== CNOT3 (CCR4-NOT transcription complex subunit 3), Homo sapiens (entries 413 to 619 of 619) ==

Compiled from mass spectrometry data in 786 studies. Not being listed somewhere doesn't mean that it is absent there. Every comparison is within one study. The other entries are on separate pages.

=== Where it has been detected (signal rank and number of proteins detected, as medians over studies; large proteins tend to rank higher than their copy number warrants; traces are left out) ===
dermal lymphatic endothelial cells | no. 2800 of 4600 (1 study)
stratum corneum | no. 2400 of 3500 (1 study)
CD4+CCR6+ T cells | no. 2900 of 5000 (1 study)
NCI-H929 cells | no. 3800 of 8500 (1 study)
NCI-H23 cells | no. 3200 of 6100 (2 studies, 2300 to 4200)
iPSC-derived myoblasts | no. 3100 of 5700 (1 study)
MFM223 and MDA-MB-231 cells | no. 3400 of 6900 (1 study)
mature monocyte-derived dendritic cells (Homo sapiens with human herpesvirus 1) | no. 2600 of 3800 (1 study)
microglia | no. 3600 of 7200 (1 study)
astrocytes (Homo sapiens with Severe acute respiratory syndrome coronavirus 2) | no. 3100 of 5600 (1 study)
PNT1A cells | no. 3100 of 5300 (1 study)
LNCaP AI cells | no. 3500 of 6700 (1 study)
pleura | no. 3100 of 5500 (1 study)
GAMG cells | no. 3500 of 7000 (2 studies, 3400 to 3600)
left ventricle | no. 3500 of 6700 (2 studies, 3400 to 3500)
D283 Med cells | no. 4100 of 9600 (1 study)
KYSE-270 cells | no. 3900 of 8300 (1 study)
intermediate monocytes | no. 2700 of 4100 (1 study)
SK-MEL-2 cells | no. 3400 of 6600 (1 study)
colon cancer cells | no. 3300 of 6100 (1 study)
Caco-2 cells | no. 3500 of 6800 (3 studies, 1800 to 3800)
SK-N-BE(2)-C cells | no. 2900 of 4700 (1 study)
astrocytes | no. 3200 of 5600 (1 study)
WaGa cells (Homo sapiens with Merkel cell polyomavirus) | no. 2800 of 4200 (1 study)
JJN-3 cells | no. 3900 of 8400 (1 study)
MelJuSo cells | no. 3600 of 6700 (1 study)
oral squamous cell carcinoma | no. 2900 of 4600 (1 study)
pancreas | no. 3400 of 6200 (3 studies, 2800 to 3800)
N/TERT-1 keratinocytes | no. 3600 of 6900 (1 study)
blood neutrophils | no. 2900 of 4500 (2 studies, 2800 to 3100)
peripheral blood leukemia cells | no. 3300 of 5600 (3 studies, 3100 to 3500)
vertebra bone marrow | no. 3300 of 5400 (1 study)
MAST109 cells | no. 4100 of 8700 (1 study)
HPNE cells | no. 3100 of 4900 (1 study)
differentiated neural progenitor cells | no. 3400 of 5900 (1 study)
monocyte-derived macrophages | no. 3400 of 5700 (2 studies, 3000 to 3700)
organotypic epidermis | no. 3700 of 6700 (1 study)
colorectal cancer organoids | no. 3600 of 6300 (2 studies, 3200 to 3900)
ERα-CALUX cells | no. 3100 of 4700 (1 study)
U251 cells | no. 3300 of 5400 (3 studies, 2500 to 3400)
N/TERT keratinocytes | no. 3100 of 4700 (1 study)
head and neck squamous cell carcinoma tumor | no. 4300 of 9200 (1 study)
Capan-2 cells | no. 3200 of 4900 (1 study)
KCNR cells | no. 4200 of 8700 (1 study)
pancreatic stellate cells | no. 3000 of 4200 (1 study)
dermal microvascular endothelial cells | no. 3700 of 6700 (2 studies, 3500 to 3900)
SKM-1 cells | no. 3500 of 6000 (1 study)
AGS cells | no. 3600 of 6400 (2 studies, 3300 to 4000)
bone marrow mesenchymal stromal cells | no. 3500 of 5800 (1 study)
synovial fibroblasts | no. 3500 of 6000 (1 study)
HepAD38 cells | no. 3000 of 4400 (1 study)
iPSC-derived midbrain dopaminergic neurons | no. 3800 of 6800 (2 studies, 3400 to 4200)
OV231 cells | no. 3900 of 7200 (1 study)
Mast97 cells | no. 4300 of 8700 (1 study)
pericytes (Homo sapiens with Severe acute respiratory syndrome coronavirus 2) | no. 3700 of 6500 (1 study)
iPSC-derived endothelial cells | no. 3800 of 6700 (1 study)
liver metastasis | no. 3900 of 7000 (1 study)
prefrontal cortex | no. 4300 of 8500 (1 study)
OECM-1 cells | no. 3900 of 6700 (1 study)
DKFZ-BT66 cells | no. 3600 of 5700 (1 study)
pericytes (Homo sapiens with Human immunodeficiency virus 1 with Severe acute respiratory syndrome coronavirus 2) | no. 3800 of 6500 (1 study)
AsPC-1 cells | no. 3900 of 6700 (1 study)
interventricular septum | no. 3500 of 5400 (1 study)
Panc 10.05 cells | no. 3500 of 5500 (1 study)
coronary artery endothelial cells | no. 3300 of 4800 (1 study)
intestinal epithelial cell monolayers | no. 3600 of 5500 (1 study)
breast | no. 3900 of 6600 (2 studies, 2900 to 5000)
HEK293T cells (Homo sapiens with Severe acute respiratory syndrome coronavirus 2) | no. 3500 of 5200 (1 study)
CA1 region of hippocampus | no. 3600 of 5300 (1 study)
liver sinusoidal endothelial cells | no. 4000 of 6800 (1 study)
germinal vesicle oocytes | no. 3800 of 6000 (1 study)
JeKo-1 cells | no. 3700 of 5500 (1 study)
peripheral blood AML blasts | no. 3700 of 5500 (1 study)
pericytes | no. 4000 of 6500 (1 study)
hepatic stellate cells | no. 4000 of 6400 (1 study)
midbrain organoids | no. 4000 of 6300 (1 study)
mammary xenograft tumor (Homo sapiens with Mus musculus) | no. 4600 of 8100 (1 study)
pancreatic stroma | no. 3700 of 5300 (1 study)
cardiac organoids | no. 4100 of 6600 (1 study)
exocrine pancreas parenchyma | no. 3900 of 5900 (1 study)
iPSC-derived midbrain progenitor cells | no. 4200 of 6700 (1 study)
placenta barrier model | no. 4300 of 7000 (1 study)
K029A cells | no. 4200 of 6600 (1 study)
induced hepatocytes | no. 4100 of 5900 (1 study)
jejunal enteroids | no. 4400 of 6700 (1 study)
RCC4 cells | no. 4400 of 6300 (1 study)

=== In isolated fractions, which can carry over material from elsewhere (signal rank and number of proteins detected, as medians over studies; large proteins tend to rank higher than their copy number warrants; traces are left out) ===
HEK293 cells, polysome fractions 11-20 | no. 230 of 2300 (1 study)
HEK293F cells, sucrose cushion pellet | no. 250 of 2000 (1 study)
ASC52telo cells, extracellular vesicles | no. 430 of 3700 (1 study)
HEK293 cells, polysome fractions 9-10 | no. 410 of 2900 (1 study)
vascular smooth muscle cells, extracellular vesicles | no. 770 of 3900 (1 study)
fibroblasts, organelles (Homo sapiens with Murine respirovirus) | no. 1200 of 6700 (1 study)
AMO-1 cells, cell surface | no. 880 of 3400 (1 study)
fibroblasts, organelles | no. 1300 of 6700 (1 study)
Huh7 cells, cytoplasm | no. 1400 of 5700 (1 study)
LS1034 cells, culture medium | no. 1500 of 5700 (1 study)
SW480 cells, culture medium | no. 1500 of 5100 (1 study)
K562 cells, NP-40-soluble fraction | no. 1600 of 5400 (1 study)

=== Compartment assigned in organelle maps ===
ribosome | Flp-In 293 cells, THP-1 cells, iNeurons

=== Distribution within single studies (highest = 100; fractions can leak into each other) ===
MV4-11 cells 100, OCI-AML3 cells 97, HEL92.1.7 cells 93, SET-2 cells 93, down to HL-60 cells 40
SK-MEL-1 cells 100, A375 cells 89, RPMI-7951 cells 61, SH-4 cells 56, down to SK-MEL-3 cells 49
Jurkat cells 100, K562 cells 88, LPS141 cells 86, SK-MEL-147 cells 81, down to NCI-H2030 cells 48
MIA PaCa-2 cells 100, HPAC cells 84, SW1990 cells 54, PANC-1 cells 41, down to AsPC-1 cells 30
NIH:OVCAR-3 cells 100, A2780 cells 51, CaOV3 cells 33, JHOC-5 cells 33, down to ES-2 cells 20
fractions of HEK293T cells: whole 100, microsomes 89, SEC61b-positive ER membrane vesicles 56

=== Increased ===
human A1847 ovarian cancer cells | dBET6-resistant vs parental | 1.5-fold (n=4)
human BT-549 breast cancer cells vs human MCF-10A breast epithelial cells | BT-549 triple-negative breast cancer cells vs non-tumorigenic MCF-10A cells | 1.8-fold (n=9)
human induced pluripotent stem cells 201B7 vs human dermal fibroblasts HDF1388 in culture | iPSC 201B7 vs parental dermal fibroblasts | 1.7-fold (n=3)
culture medium of human kidney PDGFRβ+ mesenchymal cells | TGF-β1 (72 h) vs untreated | 1.5-fold (n=3)
liver tissue from patients with hepatocellular carcinoma | hepatocellular carcinoma tumor vs adjacent non-tumor tissue | 2.3-fold (n=124)
formalin-fixed paraffin-embedded liver tissue from patients with hepatocellular carcinoma | lymphocyte-rich hepatocellular carcinoma vs adjacent normal tissue | 2.5-fold (n=13)
soluble nuclear fraction of human MB135 myoblasts with inducible PABPN1 Ala16 | doxycycline-induced expanded PABPN1 (Ala16) vs vehicle | 2.5-fold (n=3)
laser-microdissected grey matter of temporal cortex from human post-mortem brain | semantic dementia vs non-demented controls | 1.6-fold (n=22)
chromatin fraction of human U2OS cells | H2O2 (20 min) vs untreated | 1.6-fold (n=4)

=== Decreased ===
human A375 melanoma cells | CR-1-31-B (10 nM, 36 h) vs DMSO | 1.6-fold (n=4)
10-week cortical organoids differentiated from human induced pluripotent stem cells vs human induced pluripotent stem cells (UCLiOO017-A-1 line) | cortical organoids (IDMA medium) vs undifferentiated iPSCs | 2.8-fold (n=3)
10-week cortical organoids differentiated from human induced pluripotent stem cells vs human induced pluripotent stem cells (UCLiOO017-A-1 line) | cortical organoids (BrainPhys medium) vs undifferentiated iPSCs | 9.8-fold (n=3)
human HCT116 colorectal cancer cells | CSC-enriched spheroids in serum-free 3D culture vs adherent parental cells in serum-containing medium | 3.4-fold (n=3)
AIFM1 complex size-exclusion fractions (100-200 kDa) of lysates from human HEK293T cells | AIFM1 knockout vs wild type | quantified only in Wild type (n=4)
human HEK293T cells | MLN4924 vs DMSO in cysteine-free medium | 1.6-fold (n=4)
human induced pluripotent stem cells undergoing hepatogenic differentiation | day 12 of hepatogenic differentiation vs day 0 undifferentiated | 1.8-fold (n=4)
human HMC3 microglial cells | narciclasine (24 h) vs DMSO | 1.5-fold (n=3)
human HMC3 microglial cells | Torin2 (24 h) vs DMSO | 1.6-fold (n=3)
secreted proteins in serum-free conditioned medium of human HS-5 bone marrow stromal cells | LYN knockout vs wild type | quantified only in LYN WT (n=3)
H9 human embryonic stem cells differentiating into induced neurons by NGN2 induction | day 4 vs day 0 of neuronal differentiation | 1.3-fold (n=2)
H9 human embryonic stem cells differentiating into induced neurons by NGN2 induction | day 10 vs day 0 of neuronal differentiation | 1.3-fold (n=2)
H9 human embryonic stem cells differentiating into induced neurons by NGN2 induction | day 12 vs day 0 of neuronal differentiation | 1.3-fold (n=2)
day-12 induced neurons derived from human H9 embryonic stem cells | ATG12 knockout vs wild type | 1.3-fold (n=3)
human iPSC-derived NGN2-induced glial-free excitatory neurons (igNeurons) differentiated from iPSCs | 9 days of differentiation vs undifferentiated iPSCs | 1.6-fold (n=3)
human iPSC-derived NGN2-induced glial-free excitatory neurons (igNeurons) differentiated from iPSCs | day 40 neurons vs undifferentiated iPSCs | 2.8-fold (n=3)
human iPSC-derived cells carrying doxycycline-inducible NGN2, cultured feeder-free | day 7 of neuronal induction vs undifferentiated iPSCs | 1.6-fold (n=3)
human iPSC-derived cells carrying doxycycline-inducible NGN2, cultured feeder-free | day 14 of neuronal induction vs undifferentiated iPSCs | 2.3-fold (n=3)
decellularized extracellular matrix deposited by iPSC-derived cardiac fibroblasts | pro-fibrotic conditions (no bFGF, higher seeding density) vs control (bFGF) | 2.4-fold (n=3)
human iPSC-derived cardiomyocytes | day 60 vs day 5 of maturation, cTnC D65A mutant | 4.8-fold (n=3)
human KOLF2.1J iPSCs differentiated into neurons in culture | day 7 of neuronal differentiation vs undifferentiated iPSCs | 2.4-fold (n=5)
human KOLF2.1J iPSCs differentiated into neurons in culture | day 10 of neuronal differentiation vs undifferentiated iPSCs | 1.9-fold (n=5)
human KOLF2.1J iPSCs differentiated into neurons in culture | day 14 of neuronal differentiation vs undifferentiated iPSCs | 2.4-fold (n=5)
human KOLF2.1J iPSCs differentiated into neurons in culture | day 21 of neuronal differentiation vs undifferentiated iPSCs | 3.5-fold (n=5)
human KOLF2.1J iPSCs differentiated into neurons in culture | day 28 of neuronal differentiation vs undifferentiated iPSCs | 5.3-fold (n=5)
human NGN3-inducible iPSC-derived neurons (NGN3m line) differentiated in culture | day 5 vs day 0 of doxycycline-induced NGN3 differentiation | 2.1-fold (n=3)
human NGN3-inducible iPSC-derived neurons (NGN3m line) differentiated in culture | day 5 vs day 3 of doxycycline-induced NGN3 differentiation | 2.3-fold (n=3)
human iPSC-derived (KOLF2.1J) neurons differentiated for 21 days | HSV-1 (MOI 1, 5 days) vs mock infection | 1.6-fold (n=3)
human Ff-I01 iPSCs differentiated into hepatocyte-like cells in 2D culture | day 7 of differentiation vs day 0 iPSCs | 1.7-fold (n=3)
human Ff-I01 iPSCs differentiated into hepatocyte-like cells in 2D culture | day 9 of differentiation vs day 0 iPSCs | 1.5-fold (n=3)
human Ff-I01 iPSCs differentiated into hepatocyte-like cells in 2D culture | day 11 of differentiation vs day 0 iPSCs | 1.3-fold (n=3)
human Ff-I01 iPSCs differentiated into hepatocyte-like cells in 2D culture | day 13 of differentiation vs day 0 iPSCs | 1.5-fold (n=3); this study has 2 more such comparisons
human K562 cells with SNORD127 gene inactivated | PMA vs untreated, in SNORD127-inactivated cells | 1.6-fold (n=3)
human MCF-7 breast cancer cells | 3T3-L1A-derived extracellular vesicles (2 µg/ml, 48 h) vs untreated | 1.8-fold (n=9)
human MDA-MB-231 breast cancer cells | palbociclib (7 days) vs DMSO, in serum-containing medium | 1.5-fold (n=2)
human MDA-MB-231 breast cancer cells | palbociclib (7 days) vs DMSO, serum-free medium for the last 24 h | 1.4-fold (n=3)
primary human myotubes differentiated in culture from skeletal muscle myoblasts in serum-free medium | day 10 vs day 1 of differentiation, with IGF1 | 1.9-fold (n=4)
human PaTu-8902 pancreatic cancer cells | 5 uM brequinar (7 days) vs DMSO | 1.5-fold (n=3)
human ReNcell neural stem cells differentiated into neurons | day 18 vs day 0 of neuronal induction, 2D culture | 1.4-fold (n=2)
human ReNcell neural stem cells differentiated into neurons | day 8 vs day 0 of neuronal induction, 3D culture | 1.4-fold (n=2)
human ReNcell neural stem cells differentiated into neurons | day 18 vs day 0 of neuronal induction, 3D culture | 1.7-fold (n=2)
human SH-SY5Y neuroblastoma cells | retinoic acid in 10% FBS for 6 days vs undifferentiated | 1.6-fold (n=3)
human WaGa Merkel cell carcinoma cells | TA shRNA knockdown vs no knockdown, both with doxycycline for 9 days | 1.8-fold (n=3)
human WI-38 fibroblast cells | aging vs control | 1.6-fold

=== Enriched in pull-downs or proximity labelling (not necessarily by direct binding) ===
anti-FLAG pull-downs from human 293 cells transfected with FLAG-AK2 vs anti-FLAG pull-downs from human 293 cells transfected with empty vector | FLAG-AK2 pull-down vs empty vector pull-down, both SDA crosslinked in cells | 2.1-fold (n=3)
StcE E447D mucin pull-downs from human Capan-2 pancreatic cancer cell lysate vs human Capan-2 pancreatic cancer cell lysate | StcE E447D pull-down vs unenriched lysate | 23-fold (n=3)
streptavidin pull-downs of biotinylated proteins from human cells with doxycycline-inducible TurboID fusions | RAF1 catalytic domain-TurboID vs GFP-TurboID, both in full medium | 2-fold (n=3)
streptavidin pull-downs from human cells expressing miniTurbo-OPTN-GFP | biotin labeling vs no biotin, both after bafilomycin A1 pretreatment | 19-fold (n=4)
streptavidin pull-downs of biotinylated proteins from human Flp-In T-REx 293 cells expressing FLAG-TurboID constructs | FLAG-TurboID-UPF1 vs FLAG-TurboID alone, in SMG7 knockout cells with SMG5 knockdown | quantified only in UPF1 KO+SMG5 KD (n=3)
BioID proximity-labeling pull-downs from human Flp-In T-REx 293 cells | BirA-ADAR1 p150 vs BirA-GFP, both poly(I:C) treated | 2.3-fold (n=3)
lncRNA RAP-MS pull-downs from human foreskin fibroblasts lytically infected with HCMV Toledo | RNA1.2 sense probe vs antisense probe | quantified only in RNA1.2 sense (n=2)
lncRNA RAP-MS pull-downs from human foreskin fibroblasts lytically infected with HCMV Toledo | RNA4.9 sense probe vs antisense probe | quantified only in RNA4.9 sense (n=2)
streptavidin pull-downs of APEX2-labelled proteins from human HEK293 cells expressing APEX2-fused constructs | wild-type TTP-APEX2 pull-down vs GFP-APEX2 pull-down | 9.2-fold (n=3)
pull-downs from the cytoplasmic fraction of DSP-crosslinked human HEK293-F cells | anti-CCT3 IP vs mock IgG IP, cytoplasmic fraction | quantified only in cytoplasm CCT3 (n=4)
streptavidin pull-downs from human HEK293T cells | miniTurbo-CSNK1G1 (30 min biotin) vs miniTurbo-V5 alone (60 min biotin) | quantified only in CK1γ1 bait (n=3)
streptavidin pull-downs from human HEK293T cells | miniTurbo-CSNK1G3 (30 min biotin) vs miniTurbo-V5 alone (60 min biotin) | quantified only in CK1γ3 bait (n=3)
streptavidin pull-downs of biotinylated proteins from human HEK293T cells expressing BioID-Myc constructs | BioID-Myc-EYA4 pull-down vs BioID-Myc alone | 3-fold (n=4)
streptavidin pull-downs of APEX2-labelled proteins from doxycycline-induced human HEK293T cells expressing APEX2 fusion constructs | wild-type TTP-APEX2 pull-down vs GFP-APEX2 control | 6.1-fold (n=3)
streptavidin pull-downs of APEX2-labelled proteins from human HEK293T cells expressing APEX2 fusion constructs | wild-type ZFP36L1-APEX2 pull-down vs GFP-APEX2 control | 3-fold (n=3)
anti-FLAG/STREP affinity purifications from human HEK293T cells | FLAG-STREP-Elongin-C/MYC-Elongin-B pull-down vs FLAG-STREP empty vector pull-down | quantified only in Elongin-C bait (n=3)
anti-IgG, anti-CXXC1 and anti-SETD1 immunoprecipitations from human multiple myeloma cells | CXXC1 pull-down vs IgG control | quantified only in CXXC1 IP (n=4)
immunoprecipitates from human U2OS cells | MCL1 pull-down vs control IgG, in control siRNA cells | quantified only in MCL1 IP, control siRNA (n=3)
immunoprecipitates from human U2OS cells | MCL1 pull-down vs control IgG, in HUWE1 siRNA cells | quantified only in MCL1 IP, HUWE1 knockdown (n=3)
streptavidin pull-downs of biotinylated proteins from human U87-MG cells expressing doxycycline-induced MX2 constructs with TurboID | MX2-TurboID fusion vs TurboID released from MX2 (T2A control), no interferon | 4.1-fold (n=4)
streptavidin pull-downs of biotinylated proteins from human U87-MG cells expressing doxycycline-induced MX2 constructs with TurboID | MX2-TurboID fusion vs TurboID released from MX2 (T2A control), both infected with HSV-1 | 3.5-fold (n=4)

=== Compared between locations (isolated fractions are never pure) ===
Homo sapiens | primary adipocytes vs stromal vascular fraction | 2.2-fold higher (n=7)
extracellular vesicles isolated by density gradient from postmortem brain tissue of individuals with Alzheimer's disease | density fraction 4 (endo-lysosomal-enriched EVs) vs fraction 1 (plasma membrane-enriched EVs) | 3.7-fold higher (n=8)
extracellular vesicles isolated by density gradient from postmortem brain tissue of individuals with Alzheimer's disease | density fraction 7 (mitochondria-enriched EVs) vs fraction 4 (endo-lysosomal-enriched EVs) | 3.2-fold higher (n=8)
extracellular vesicles isolated by density gradient from postmortem brain tissue of individuals with Alzheimer's disease | density fraction 8 vs fraction 1 | 23-fold higher (n=5)
Homo sapiens CD4+ T cells | nucleus vs cytosol, resting cells | 2.2-fold lower (n=3)
Homo sapiens CD4+ T cells | membrane/organelle fraction vs cytosol, resting cells | 1.5-fold lower (n=3)
Homo sapiens | foreskin fibroblasts vs H9 embryonic stem cells | 1.3-fold lower (n=3)
Homo sapiens foreskin fibroblasts | nuclear vs cytoplasmic fraction, mock-infected | 1.9-fold lower (n=3)
Homo sapiens HEK293F cells | nuclear fraction vs cytoplasmic fraction | 1.8-fold lower (n=4)
Homo sapiens | HepG2 cells vs PH5CH hepatocytes | 1.6-fold lower (n=3)
extracellular vesicles from conditioned medium of human Jurkat cells | 100,000 g pellet vs 10,000 g pellet | 4.5-fold lower (n=3)
Homo sapiens | KURAMOCHI vs NIHOVCAR3 cells | 3.1-fold lower (n=6)

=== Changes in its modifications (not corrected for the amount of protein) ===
K175 acetylation (O75175): human HAP1 cells | HDAC3 knockout with catalytically inactive HDAC3 vs wild type | 1.6-fold lower (n=3)
S291 phosphorylation (O75175): human BL-2 Burkitt lymphoma cells | 30 min anti-IgM stimulation vs unstimulated, both with DMSO solvent | 2.1-fold higher (n=2)
S294 phosphorylation (O75175): human BL-2 Burkitt lymphoma cells | 30 min anti-IgM stimulation vs unstimulated, both with DMSO solvent | 2.1-fold higher (n=2)
S299 phosphorylation (O75175): human 5637 bladder cancer cells | hypoxia and glucose deprivation vs normoxia and glucose-replete | 1.9-fold lower (n=3)
S299 phosphorylation (O75175): FACS-sorted erythroid cells from in vitro differentiation of human CD34+ hematopoietic stem and progenitor cells | orthochromatic stage vs polychromatophilic stage | 4.6-fold lower (n=4)
S299 phosphorylation (O75175): human MIA PaCa-2 pancreatic cancer cells | MRTX1257 (24 h) vs DMSO | 2.3-fold lower (n=4)
S299 phosphorylation (O75175): human pancreatic ductal adenocarcinoma cells | copanlisib (24 h) vs vehicle control (24 h) | 2.8-fold lower (n=3)
S299 phosphorylation (O75175): human pancreatic ductal adenocarcinoma cells | copanlisib plus subasumstat (24 h) vs vehicle control (24 h) | 2.7-fold lower (n=3)
S299 phosphorylation (O75175): human retinal pigment epithelial cells | okadaic acid vs untreated | 1.4-fold lower (n=3)
S299 phosphorylation (O75175): human RPE1 epithelial cells | DYRK1B-SFB overexpression (doxycycline, 36 h) vs DYRK1B control line | 2.5-fold lower (n=2)
S299 phosphorylation (O75175): human RPE-1 retinal pigment epithelial cells | DYRK1A(WT)-SFB overexpression vs parental | 2.5-fold lower (n=4)
S299 phosphorylation (O75175): human RPE-1 retinal pigment epithelial cells | kinase-dead DYRK1A(K188R)-SFB vs wild-type DYRK1A-SFB overexpression | 2.5-fold higher (n=4)
S299 phosphorylation (O75175): human SW837 colorectal cancer cells | MRTX1257 (24 h) vs DMSO | 1.5-fold lower (n=4)
S507 phosphorylation (O75175): human cardiac myocytes (HCM) in culture | 10% serum (10 min) vs untreated | 1.6-fold lower (n=4)
S507 phosphorylation (O75175): human HaCaT cells | 10% serum (10 min) vs untreated | 2.9-fold lower (n=4)
S507 phosphorylation (O75175): human ML-1 cells | 10% serum (10 min) vs untreated | 2.3-fold lower (n=4)